NADH-quinone oxidoreductase subunit B (nuoB), Pseudomonas aeruginosa

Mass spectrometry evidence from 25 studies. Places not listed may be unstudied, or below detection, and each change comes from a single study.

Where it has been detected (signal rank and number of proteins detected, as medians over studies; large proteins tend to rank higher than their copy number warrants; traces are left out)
  cultured cells; no. 520 of 2700 (19 studies, middle half 410 to 690)
  intracellular in epithelial cells (Pseudomonas aeruginosa with Homo sapiens); no. 1000 of 4200 (1 study)
  cultured cells (Pseudomonas aeruginosa with Pseudomonas phage phiKZ); no. 980 of 3000 (2 studies, 410 to 1500)
  cultured cells (Pseudomonas aeruginosa with Pseudomonas phage WCHPA-P1); no. 1000 of 3400 (1 study)
  pellicle biofilm; no. 970 of 1800 (1 study)

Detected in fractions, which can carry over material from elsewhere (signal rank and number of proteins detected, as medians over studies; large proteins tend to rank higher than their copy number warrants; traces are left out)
  cultured cells, membranes; no. 190 of 3600 (1 study)
  cultured cells, extracellular vesicles; no. 480 of 1800 (1 study)

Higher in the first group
  Pseudomonas aeruginosa clinical isolate LESB58 grown in cation-adjusted Mueller-Hinton broth; carbenicillin (4 h) vs untreated 4 h control: 1.6-fold (n=4)
  Pseudomonas aeruginosa cultured in LB medium to early stationary phase; oxaborole-resistant mutant 5 vs wild type: 1.5-fold (n=4)
  Pseudomonas aeruginosa cultured in LB medium to early stationary phase; oxaborole-resistant mutant 7 vs wild type: 1.5-fold (n=4)

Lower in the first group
  Pseudomonas aeruginosa PA14 cultures; SsoPox W263I lactonase vs inactive SsoPox 5A8: 1.8-fold (n=4)
  Pseudomonas aeruginosa PA14 cultures; SsoPox W263I plus GcL lactonases vs inactive SsoPox 5A8: 1.6-fold (n=4)

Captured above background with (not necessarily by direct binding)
  probe-labelled, biotin-enriched proteins from Pseudomonas aeruginosa PAO1 cells; heme probe IW39 vs DMSO, cells grown in LB medium: 2.3-fold (n=4)
  probe-labelled, biotin-enriched proteins from Pseudomonas aeruginosa PAO1 cells; heme probe IW39 vs DMSO, cells grown in minimal medium: 3.3-fold (n=4)
  probe-labelled, biotin-enriched proteins from Pseudomonas aeruginosa PAO1 cells; heme probe IW02 vs DMSO: 2.3-fold (n=4)
  probe-labelled, biotin-enriched proteins from Pseudomonas aeruginosa PAO1 cells; heme probe IW28 vs DMSO: 2-fold (n=4)